**Drosophila melanogaster Dmel\CG5567 – FI11325p**

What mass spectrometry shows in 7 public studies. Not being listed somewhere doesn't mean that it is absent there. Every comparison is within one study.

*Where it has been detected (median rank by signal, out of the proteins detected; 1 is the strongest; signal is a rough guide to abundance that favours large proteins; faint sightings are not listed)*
* head | rank 1600 of 5300 (3 studies, 1200 to 2000)
* S2R+ cells | rank 2800 of 4200 (1 study)
* prepupa | rank 3500 of 6900 (1 study)
* testis | rank 3300 of 5700 (1 study)

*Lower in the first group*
* salm knockdown vs wild type, in indirect flight muscles of adult Drosophila melanogaster: 2.2x (n=2)

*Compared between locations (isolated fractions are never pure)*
* jump muscle vs flight muscle, in Drosophila melanogaster: 2.8x lower (n=2)